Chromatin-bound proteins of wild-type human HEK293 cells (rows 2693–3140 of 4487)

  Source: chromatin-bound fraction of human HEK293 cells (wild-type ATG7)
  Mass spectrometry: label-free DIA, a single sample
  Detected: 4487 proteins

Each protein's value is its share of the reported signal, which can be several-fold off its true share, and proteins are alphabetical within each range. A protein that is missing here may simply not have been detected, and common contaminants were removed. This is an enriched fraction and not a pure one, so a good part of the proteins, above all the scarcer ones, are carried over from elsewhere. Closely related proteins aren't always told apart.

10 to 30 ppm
  ABCB1
  APPL2
  ARHGEF12
  CACYBP
  CLK3
  CRAMP1
  ESRRA
  FOXRED1
  GTF2F2
  IBTK
  MAIP1
  MRPL50
  MRPL9
  NKX2-5
  OCIAD2
  PRMT5
  SLF2
  SLMAP
  TAF13
  TASP1
  ULBP2
  ZSWIM9

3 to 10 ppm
  ACAD11
  ACTL6B
  AEN
  AFAP1
  AFG2B
  AGTPBP1
  AHCY
  AIP
  AKAP9
  ALG6
  AMOTL1
  ANKRD17
  ANP32B
  APOBEC3B
  ARCN1
  ARID5B
  ARNT
  ATF6B
  ATF7
  ATP6AP1
  ATP6V1F
  ATXN10
  ATXN7
  ATXN7L3
  AURKA
  B3GAT3
  BAK1
  BRIP1
  BTAF1
  BZW2
  C1orf226
  CAD
  CAVIN1
  CBX4
  CC2D1A
  CCDC106
  CCNA2
  CCNT2
  CCNYL1
  CDC20
  CECR2
  CELSR2
  CENPK
  CEP162
  CEP95
  CEP97
  CHCHD6
  CHRAC1
  CISD1
  CKAP2L
  CLINT1
  CLK4
  CLP1
  CLPX
  CNOT10
  CNOT7
  COCH
  COPE
  COPS7A
  COX7A2L
  CRACD
  CS
  CSE1L
  CSNK1D
  CSNK1G1
  CUL5
  CWC25
  CYB5A
  CYB5R1
  DAG1
  DCLRE1A
  DCTN1
  DCUN1D5
  DEAF1
  DHCR24
  DIPK2A
  DMD
  DNAJB12
  DNAJB6
  DNAJC21
  DNAJC9
  DONSON
  DVL2
  DYRK1A
  E2F3
  ECD
  ECH1
  ECSIT
  EIF2A
  EIF2B1
  EIF2D
  EIF4B
  ELF2
  EMC10
  EML4
  EMX1
  ENPP1
  EPN2
  EPOP
  ERAL1
  ERCC1
  ERP44
  ESPL1
  ESYT2
  FAM169A
  FAM204A
  FBXL20
  FDFT1
  FHL1
  FKBP4
  FKBP5
  FOXP1
  FSCN1
  FZR1
  G2E3
  GANAB
  GAS2L3
  GATA3
  GATA4
  GCFC2
  GDI2
  GEMIN6
  GLCE
  GLIPR2
  GMCL1
  GNAI1
  GNAQ
  GNAZ
  GPANK1
  GPD2
  GPI
  GSTP1
  GZF1
  HDGF
  HEXIM1
  HJURP
  HK1
  HMOX1
  HMOX2
  HOMER1
  HOXB4
  HOXC9
  HPCAL1
  HPRT1
  HSBP1
  HSPA14
  HSPE1
  HSPG2
  HUWE1
  HYCC1
  ILKAP
  INF2
  INO80B
  IPO4
  IQCB1
  IRF2BP2
  IRF2BPL
  ISL1
  JUND
  KCTD10
  KCTD12
  KDELR1
  KDM4D
  KDM6B
  KEAP1
  KIF16B
  KIF18A
  KLC1
  KPNA5
  L1RE1
  LAMA4
  LAMTOR5
  LCLAT1
  LCOR
  LIG4
  LIN52
  LLGL2
  LSM10
  MAB21L1
  MAOA
  MAPRE1
  MCM8
  MED13L
  MED21
  MED25
  MED28
  MEIOC
  MEIS1
  METTL14
  METTL17
  MEX3A
  MICU1
  MIER2
  MIER3
  MIOS
  MLF2
  MRPL10
  MRPL17
  MRPL20
  MRPL27
  MRPL4
  MRPL41
  MRPS11
  MRPS16
  MRPS34
  MRS2
  MSN
  MTERF1
  MTFR1
  MTHFD2
  MTMR1
  MTX3
  MUL1
  N4BP2L2
  NAF1
  NAPA
  NCS1
  NDE1
  NDUFAF1
  NDUFAF4
  NDUFB7
  NEMP1
  NET1
  NEURL4
  NFE2L1
  NFX1
  NHERF2
  NID2
  NISCH
  NKX2-4
  NME1
  NOB1
  NOVA1
  NR2F2
  NUMB
  OARD1
  OGDH
  ORC1
  OXA1L
  P3H3
  P4HA1
  PAICS
  PAM16
  PAWR
  PAX3
  PBX1
  PBX3
  PCGF1
  PCGF3
  PDCD2L
  PDIA6
  PGRMC2
  PIAS4
  PIP4P1
  PKNOX1
  PLCB3
  PM20D2
  PMF1
  POLG2
  POLR2I
  POLR3H
  POR
  POTEE
  POTEKP
  PPA1
  PPP1R9A
  PPP2R1B
  PPP2R2A
  PPP2R5D
  PPP2R5E
  PPRC1
  PRKAR1A
  PROX1
  PSMA1
  PSMA3
  PSMC4
  PSMD12
  PSMD4
  PSMD6
  PYCR1
  RAB10
  RAB34
  RAB5B
  RAC3
  RAD51
  RAD54L2
  RALB
  RANBP9
  RB1
  RBM20
  RBMS2
  RBPMS2
  RDX
  RFXAP
  RHOB
  RMI1
  RNF113A
  RNF114
  ROBO1
  RPS27L
  RRN3
  RUNX1
  SAMD4B
  SAPCD2
  SBDS
  SDE2
  SENP6
  SEPHS1
  SEPTIN9
  SFXN4
  SGPL1
  SHCBP1
  SIRT6
  SKIL
  SLC20A1
  SLC2A1
  SLC4A2
  SLX4IP
  SMAD5
  SMARCAD1
  SMARCD3
  SNRNP48
  SP4
  SPAG5
  SPTB
  SRSF12
  STEAP3
  STRN
  STX3
  STXBP3
  STXBP4
  SYNJ2BP
  TADA1
  TADA2A
  TAOK2
  TARS1
  TBL1X
  TCEA2
  TDP1
  TEAD1
  TGS1
  THAP4
  THYN1
  TIGD5
  TIMM17B
  TIMM9
  TIMMDC1
  TKT
  TLE1
  TLX1
  TMEM131
  TMEM160
  TMEM205
  TMOD2
  TNKS1BP1
  TOM1L2
  TP53BP2
  TPI1
  TPM2
  TPM4
  TPRN
  TRIM39
  TRMT112
  TSPYL2
  TUBB2B
  TUBGCP4
  TWNK
  TYK2
  UBR5
  UBXN7
  UNC119B
  UNC13B
  UQCC2
  USF1
  USP16
  USP22
  VEZF1
  VPS45
  VWA8
  WASHC2A
  WDR25
  WDR26
  WDR77
  WDR83
  WFS1
  WT1
  XPO7
  XPR1
  XRCC4
  YARS1
  YJU2B
  YTHDF2
  YWHAG
  YY2
  ZBED5
  ZBTB12
  ZBTB14
  ZBTB21
  ZCCHC3
  ZFTA
  ZKSCAN1
  ZNF121
  ZNF174
  ZNF184
  ZNF219
  ZNF274
  ZNF286A
  ZNF317
  ZNF319
  ZNF335
  ZNF362
  ZNF385A
  ZNF397
  ZNF446
  ZNF48
  ZNF518A
  ZNF532
  ZNF655
  ZNF668
  ZNF746
  ZNF800
  ZNF865
  ZNHIT3
  ZRSR2
  ZRSR2P1
  ZSCAN21